**Metabolites detected in blood plasma of lean human adults without neuropathy [1-335 of 671]**

Plasma from lean adults with no clinical signs of peripheral neuropathy was profiled by untargeted LC-MS/MS metabolomics, with reverse phase chromatography and positive electrospray ionization. These people served as controls for an obese cohort split by neuropathy status. Obesity is a recognised risk factor for peripheral neuropathy even without diabetes.

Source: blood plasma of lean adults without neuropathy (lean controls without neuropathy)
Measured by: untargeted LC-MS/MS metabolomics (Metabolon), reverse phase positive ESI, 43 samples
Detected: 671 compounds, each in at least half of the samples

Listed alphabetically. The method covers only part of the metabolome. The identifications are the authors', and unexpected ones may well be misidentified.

| name | found in |
| --- | --- |
| 1,2,3-Benzenetriol sulfate | 42/43 |
| 1,3,7-Trimethyluric acid | 28/43 |
| 1,3-Dimethyluric acid | 35/43 |
| 1,5-Anhydroglucitol | 43/43 |
| 1,6-Anhydroglucose | 28/43 |
| 1,7-Dimethyluric acid | 41/43 |
| 1-Carboxyethylphenylalanine | 43/43 |
| 1-Carboxyethylvaline | 39/43 |
| 1-Methyl-4-imidazoleacetic acid | 43/43 |
| 1-Methyl-5-imidazoleacetic acid | 37/43 |
| 1-Methyladenosine | 43/43 |
| 1-Methylhistidine | 43/43 |
| 1-Methylinosine | 43/43 |
| 1-Methylnicotinamide | 43/43 |
| 1-Methyluric acid | 39/43 |
| 1-Methylxanthine | 40/43 |
| 1-Pyrroline-5-carboxylic acid | 43/43 |
| 1-Ribosylimidazoleacetic acid (tentative) | 43/43 |
| 11beta-Hydroxyandrosterone glucuronide | 40/43 |
| 12,13-DiHOME | 40/43 |
| 13-HODE or 9-HODE | 43/43 |
| 14-HDoHE or 17-HDoHE | 38/43 |
| 16-Hydroxypalmitic acid | 43/43 |
| 16alpha-Hydroxy-DHEA 3-sulfate | 43/43 |
| 2'-Deoxyuridine | 29/43 |
| 2'-O-Methylcytidine | 38/43 |
| 2,3-Dihydroxy-5-methylthio-4-pentenoic acid (tentative) | 43/43 |
| 2,3-Dihydroxybutyric acid | 43/43 |
| 2,3-Dihydroxyisovaleric acid | 43/43 |
| 2,6-Dihydroxybenzoic acid | 43/43 |
| 2-Acetamidophenol sulfate | 33/43 |
| 2-Aminoadipic acid | 40/43 |
| 2-Aminobutyric acid | 43/43 |
| 2-Aminoheptanoic acid | 41/43 |
| 2-Aminooctanoic acid | 39/43 |
| 2-Aminophenol sulfate | 43/43 |
| 2-Hydroxy-3-methylvaleric acid | 43/43 |
| 2-Hydroxy-4-(methylthio)butanoic acid | 43/43 |
| 2-Hydroxyarachidic acid (tentative) | 43/43 |
| 2-Hydroxybutyric acid or 2-Hydroxyisobutyric acid | 43/43 |
| 2-Hydroxydecanoic acid | 43/43 |
| 2-Hydroxyglutaric acid | 43/43 |
| 2-Hydroxyisocaproic acid | 43/43 |
| 2-Hydroxyisovaleric acid | 43/43 |
| 2-Hydroxylauric acid | 40/43 |
| 2-Hydroxymyristic acid | 43/43 |
| 2-Hydroxynervonic acid (tentative) | 43/43 |
| 2-Hydroxyoctanoic acid | 43/43 |
| 2-Hydroxypalmitic acid | 43/43 |
| 2-Hydroxyphenylacetic acid | 36/43 |
| 2-Hydroxyphytanic acid (tentative) | 43/43 |
| 2-Hydroxysebacic acid | 38/43 |
| 2-Hydroxystearic acid | 43/43 |
| 2-Isopropylmalic acid | 26/43 |
| 2-Keto-3-deoxygluconic acid | 43/43 |
| 2-Methylbutyrylglycine | 39/43 |
| 2-Methylserine | 27/43 |
| 2-Naphthol sulfate | 35/43 |
| 2-Oxoarginine (tentative) | 43/43 |
| 2-Oxobutyric acid | 40/43 |
| 2-Oxoglutaric acid | 43/43 |
| 2-Oxooctanoic acid | 43/43 |
| 2-Piperidinone | 36/43 |
| 2-Pyrrolidinone | 31/43 |
| 21-Hydroxypregnenolone disulfate | 43/43 |
| 3,4-Dihydroxybutyric acid | 43/43 |
| 3,4-Methyleneheptanoic acid | 40/43 |
| 3,7-Dimethyluric acid | 27/43 |
| 3-(3-Amino-3-carboxypropyl)uridine (tentative) | 36/43 |
| 3-(3-Hydroxyphenyl)propionic acid | 28/43 |
| 3-(4-Hydroxyphenyl)lactic acid | 43/43 |
| 3-Amino-2-piperidone | 43/43 |
| 3-Aminoisobutyric acid | 43/43 |
| 3-Hydroxy-2-ethylpropionic acid | 43/43 |
| 3-Hydroxy-3-methylglutaric acid | 43/43 |
| 3-Hydroxyadipic acid (tentative) | 40/43 |
| 3-Hydroxybutyric acid | 43/43 |
| 3-Hydroxybutyrylglycine (tentative) | 27/43 |
| 3-Hydroxydecanoic acid | 43/43 |
| 3-Hydroxydodecanedioic acid (tentative) | 27/43 |
| 3-Hydroxydodecanoic acid | 43/43 |
| 3-Hydroxyhexanoic acid | 43/43 |
| 3-Hydroxyhippuric acid | 43/43 |
| 3-Hydroxyisobutyric acid | 40/43 |
| 3-Hydroxyisovaleric acid | 43/43 |
| 3-Hydroxyisovalerylcarnitine | 43/43 |
| 3-Hydroxyoctanoic acid | 43/43 |
| 3-Hydroxyoleic acid (tentative) | 42/43 |
| 3-Hydroxypyridine sulfate | 43/43 |
| 3-Hydroxystachydrine (tentative) | 28/43 |
| 3-Hydroxystearic acid | 39/43 |
| 3-Hydroxytetradecanoic acid | 40/43 |
| 3-Methoxycatechol sulfate | 43/43 |
| 3-Methoxytyrosine | 43/43 |
| 3-Methyl-2-oxobutanoic acid | 43/43 |
| 3-Methyl-2-oxopentanoic acid | 43/43 |
| 3-Methyladipic acid | 40/43 |
| 3-Methylcatechol sulfate | 42/43 |
| 3-Methylcytidine | 29/43 |
| 3-Methylglutaconic acid | 43/43 |
| 3-Methylglutaric acid or 2-Methylglutaric acid | 43/43 |
| 3-Methylglutarylcarnitine | 43/43 |
| 3-Methylhistidine | 43/43 |
| 3-Methylxanthine | 43/43 |
| 3-Phenylpropanoic acid | 41/43 |
| 3-Phosphoglyceric acid | 43/43 |
| 3-Ureidopropionic acid | 42/43 |
| 3beta,7alpha-Dihydroxy-5-cholestenoic acid | 43/43 |
| 3beta-Hydroxy-5-cholenoic acid | 30/43 |
| 3beta-Hydroxy-5-cholestenoic acid | 43/43 |
| 4-Acetamidobutanoic acid | 40/43 |
| 4-Acetylcatechol sulfate | 40/43 |
| 4-Acetylphenol sulfate | 29/43 |
| 4-Allylcatechol sulfate | 43/43 |
| 4-Allylphenol sulfate | 43/43 |
| 4-Ethylcatechol sulfate | 38/43 |
| 4-Ethylphenyl sulfate | 43/43 |
| 4-Guanidinobutanoic acid | 39/43 |
| 4-Hydroxy-2-oxoglutaric acid | 43/43 |
| 4-Hydroxychlorothalonil | 43/43 |
| 4-Hydroxycoumarin | 36/43 |
| 4-Hydroxyhippuric acid | 43/43 |
| 4-Hydroxyphenylacetic acid | 34/43 |
| 4-Hydroxyphenylacetylglutamine | 36/43 |
| 4-Hydroxyphenylpyruvic acid | 43/43 |
| 4-Methoxyphenol sulfate | 38/43 |
| 4-Methyl-2-oxopentanoic acid | 43/43 |
| 4-Methylcatechol sulfate | 43/43 |
| 4-Methylguaiacol sulfate | 34/43 |
| 4-Pyridoxic acid | 43/43 |
| 4-Vinylphenol sulfate | 43/43 |
| 5'-Methylthioadenosine | 43/43 |
| 5,6-Dihydrouridine | 43/43 |
| 5-(Galactosylhydroxy)lysine | 28/43 |
| 5-Acetylamino-6-amino-3-methyluracil | 43/43 |
| 5-Acetylamino-6-formylamino-3-methyluracil | 41/43 |
| 5-Aminovaleric acid betaine | 43/43 |
| 5-Hydroxyhexanoic acid | 24/43 |
| 5-Hydroxylysine | 37/43 |
| 5-Methyluridine | 43/43 |
| 5alpha-Androstan-3alpha,17alpha-diol monosulfate | 27/43 |
| 5alpha-Androstane-3alpha,17beta-diol monosulfate | 41/43 |
| 5alpha-Androstane-3beta,17alpha-diol disulfate | 29/43 |
| 5alpha-Androstane-3beta,17beta-diol disulfate | 43/43 |
| 5alpha-Androstane-3beta,17beta-diol monosulfate | 36/43 |
| 5alpha-Pregnane-3beta,20alpha-diol disulfate | 43/43 |
| 5alpha-Pregnane-3beta,20alpha-diol monosulfate | 42/43 |
| 5alpha-Pregnane-3beta,20beta-diol monosulfate | 40/43 |
| 6-Bromotryptophan | 43/43 |
| 6-Hydroxyindole sulfate | 43/43 |
| 6-Oxopiperidine-2-carboxylic acid | 43/43 |
| 7-Methylguanine | 43/43 |
| 7-Methyluric acid | 28/43 |
| 7-Methylxanthine | 40/43 |
| 7alpha-Hydroxy-3-oxo-4-cholestenoic acid | 43/43 |
| 8-Methoxykynurenic acid | 28/43 |
| 9,10-DiHOME | 39/43 |
| 9-Hydroxystearic acid | 42/43 |
| Acesulfame | 23/43 |
| Acetoacetic acid | 33/43 |
| Acisoga | 33/43 |
| Aconitic acid | 43/43 |
| Adenine | 43/43 |
| ADMA or SDMA | 43/43 |
| ADP | 41/43 |
| ADP-ribose | 41/43 |
| Alanine | 43/43 |
| Allantoin | 43/43 |
| Alliin | 33/43 |
| allo-Threonine | 35/43 |
| alpha-Amino-epsilon-caprolactam | 38/43 |
| alpha-Ketoglutaramate (tentative) | 43/43 |
| alpha-Tocopherol | 43/43 |
| AMP | 43/43 |
| Androstenediol disulfate | 43/43 |
| Androstenediol monosulfate | 43/43 |
| Androsterone glucuronide | 41/43 |
| Androsterone sulfate | 43/43 |
| Arabinose | 25/43 |
| Arabitol or Xylitol | 43/43 |
| Arabonic acid or Xylonic acid | 43/43 |
| Arachidonic acid | 43/43 |
| Arachidonoylcholine | 42/43 |
| Arginine | 43/43 |
| Argininic acid (tentative) | 41/43 |
| Ascorbic acid 2-sulfate | 43/43 |
| Ascorbic acid 3-sulfate (tentative) | 43/43 |
| Asparagine | 43/43 |
| Aspartic acid | 43/43 |
| Azelaic acid | 26/43 |
| Benzoic acid | 43/43 |
| beta-Alanine | 37/43 |
| beta-Citrylglutamic acid | 43/43 |
| beta-Cryptoxanthin | 43/43 |
| beta-Sitosterol | 38/43 |
| Betaine | 43/43 |
| Betonicine | 31/43 |
| Bilirubin | 43/43 |
| Bilirubin (tentative) | 43/43 |
| Biliverdin | 43/43 |
| Butyric acid | 41/43 |
| Butyrylglycine | 38/43 |
| C-Glycosyltryptophan | 43/43 |
| Caffeic acid sulfate | 40/43 |
| Caffeine | 40/43 |
| CAR 10:0 | 43/43 |
| CAR 10:0;OH | 43/43 |
| CAR 10:1 | 43/43 |
| CAR 11:1 | 40/43 |
| CAR 12:0 | 43/43 |
| CAR 12:1 | 41/43 |
| CAR 14:0 | 43/43 |
| CAR 14:1 (tentative) | 43/43 |
| CAR 16:0 | 43/43 |
| CAR 16:1 (tentative) | 43/43 |
| CAR 17:0 (tentative) | 43/43 |
| CAR 18:0 | 43/43 |
| CAR 18:0;DC (tentative) | 43/43 |
| CAR 18:1 | 43/43 |
| CAR 18:1;DC (tentative) | 43/43 |
| CAR 18:1;OH | 42/43 |
| CAR 18:2 (tentative) | 43/43 |
| CAR 18:3 (tentative) | 43/43 |
| CAR 20:0 (tentative) | 41/43 |
| CAR 20:1 (tentative) | 43/43 |
| CAR 20:2 (tentative) | 43/43 |
| CAR 20:3 (tentative) | 43/43 |
| CAR 20:4 | 43/43 |
| CAR 22:0 (tentative) | 41/43 |
| CAR 22:6 (tentative) | 27/43 |
| CAR 24:0 (tentative) | 43/43 |
| CAR 24:1 (tentative) | 43/43 |
| CAR 26:0 (tentative) | 43/43 |
| CAR 26:1 (tentative) | 43/43 |
| CAR 2:0 | 43/43 |
| CAR 3:0 | 43/43 |
| CAR 4:0 | 43/43 |
| CAR 4:0;OH | 41/43 |
| CAR 5:0 | 43/43 |
| CAR 5:0;DC | 42/43 |
| CAR 6:0 | 43/43 |
| CAR 6:0;DC | 43/43 |
| CAR 6:0;OH | 41/43 |
| CAR 8:0 | 43/43 |
| CAR 9:0 | 23/43 |
| Carboxyethyl-GABA | 34/43 |
| Carnitine | 43/43 |
| Carotene diol | 43/43 |
| Catechol sulfate | 43/43 |
| Chenodeoxycholic acid | 38/43 |
| Cholesterol | 43/43 |
| Cholic acid | 43/43 |
| Choline | 43/43 |
| Cinnamoylglycine | 41/43 |
| Citraconic acid or Glutaconic acid | 43/43 |
| Citric acid | 43/43 |
| Citrulline | 43/43 |
| CMPF | 43/43 |
| CMPF (tentative) | 43/43 |
| Cortisol | 43/43 |
| Cortisone | 43/43 |
| Cortolone glucuronide | 41/43 |
| Creatine | 43/43 |
| Creatinine | 43/43 |
| Cystathionine | 27/43 |
| Cysteic acid | 29/43 |
| Cysteine | 43/43 |
| Cysteine-glutathione disulfide | 40/43 |
| Cysteinylglycine | 43/43 |
| Cysteinylglycine disulfide | 39/43 |
| Cysteinylglycine disulfide (tentative) | 43/43 |
| Cystine | 43/43 |
| Decadienedioic acid (tentative) | 43/43 |
| delta-CEHC | 28/43 |
| Deoxycarnitine | 43/43 |
| Deoxycholic acid | 39/43 |
| Deoxycholic acid glucuronide | 39/43 |
| Deoxycholic acid sulfate (tentative) | 27/43 |
| DHA | 43/43 |
| DHEA sulfate | 43/43 |
| Dihomo-linolenoylcholine | 42/43 |
| Dihydrocaffeic acid sulfate | 38/43 |
| Dihydroorotic acid | 26/43 |
| Dihydrothymine | 43/43 |
| Dimethyl sulfone | 25/43 |
| Dimethylglycine | 43/43 |
| Docosahexaenoylcholine | 42/43 |
| Docosanedioic acid | 43/43 |
| Dodecanedioic acid | 43/43 |
| Dopamine 3-O-sulfate | 43/43 |
| Ectoine | 23/43 |
| Eicosanedioic acid | 43/43 |
| EPA | 43/43 |
| Epiandrosterone sulfate | 43/43 |
| Ergothioneine | 43/43 |
| Erythritol | 43/43 |
| Erythronic acid (tentative) | 43/43 |
| Ethyl alpha-glucopyranoside | 43/43 |
| Ethylmalonic acid | 43/43 |
| Ethylparaben sulfate | 29/43 |
| Etiocholanolone glucuronide | 40/43 |
| Eugenol sulfate | 29/43 |
| FA 10:0 | 43/43 |
| FA 10:1 | 43/43 |
| FA 10:1 (tentative) | 43/43 |
| FA 11:1 | 43/43 |
| FA 12:0 | 43/43 |
| FA 12:1 | 43/43 |
| FA 12:1 (tentative) | 43/43 |
| FA 12:1;DC (tentative) | 40/43 |
| FA 12:2 (tentative) | 43/43 |
| FA 14:1 | 43/43 |
| FA 14:2 (tentative) | 43/43 |
| FA 15:0 | 43/43 |
| FA 16:1;DC (tentative) | 43/43 |
| FA 16:2 | 43/43 |
| FA 17:0 | 43/43 |
| FA 17:1 | 43/43 |
| FA 18:3 | 43/43 |
| FA 19:0 | 43/43 |
| FA 19:1 | 43/43 |
| FA 20:0 | 43/43 |
| FA 20:1 | 43/43 |
| FA 20:1;DC (tentative) | 43/43 |
| FA 20:2 | 43/43 |
| FA 20:3 | 43/43 |
| FA 22:1 | 43/43 |
| FA 22:2 | 43/43 |
| FA 22:3 | 38/43 |
| FA 22:4 | 43/43 |
| FA 22:5 | 43/43 |
| FA 6:0 | 43/43 |
| FA 7:0 | 38/43 |
| FA 7:1;DC (tentative) | 43/43 |
| FA 8:0 | 43/43 |

Alongside endogenous amino acids, acylcarnitines, bile acids and steroid sulfates, the list includes many compounds from diet and the environment, such as caffeine metabolites, sweeteners, plant polyphenol sulfates and perfluorinated alkyl acids. It also holds drugs like ibuprofen, which reflect what individual participants were taking.